## Mus musculus Prm3 (Protamine-3)

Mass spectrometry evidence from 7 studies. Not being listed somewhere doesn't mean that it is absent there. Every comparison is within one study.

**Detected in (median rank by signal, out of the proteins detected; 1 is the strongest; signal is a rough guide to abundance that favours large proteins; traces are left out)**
  testis	#1400 of 5200 (3 studies, 830 to 2100)
  round spermatids	#2900 of 6100 (2 studies, 1100 to 4600)

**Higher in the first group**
  sorted male germ cells from mouse testis | round spermatids vs late diplotene spermatocytes | quantified only in Round spermatids (n=3)
  sorted male germ cells from mouse testis | zygotene vs leptotene spermatocytes | quantified only in Zygotene (n=3)

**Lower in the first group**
  sorted male germ cells from mouse testis | early pachytene vs zygotene spermatocytes | 3.9x (n=3)
  testes of adult mice | Mov10l1 conditional knockout vs littermate control | 1200x (n=5)
  testis of six-week-old male C57 mice | NHWD870 (4 mg/kg, 3 weeks) vs untreated | 1.9x (n=3)

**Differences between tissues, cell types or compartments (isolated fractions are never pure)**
  Mus musculus membranes | lung vs liver | 2.4x higher (n=3)